PS O-38:2

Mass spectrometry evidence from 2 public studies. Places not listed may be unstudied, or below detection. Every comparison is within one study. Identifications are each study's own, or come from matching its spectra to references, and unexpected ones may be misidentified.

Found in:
- brain (Mus musculus)  1 study
- spinal cord (Mus musculus)  1 study
- cultured cells (Trypanosoma brucei brucei)  1 study

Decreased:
- spinal cord of Plp1-iCKO-Myrf mice; Cre-positive (Myrf loss) vs Cre-negative, 18 weeks after tamoxifen: 2.9x (n=8)
- spinal cord of Plp1-iCKO-Myrf mice; Cre-positive (Myrf loss) vs Cre-negative, 24 weeks after tamoxifen: 5.8x (n=3)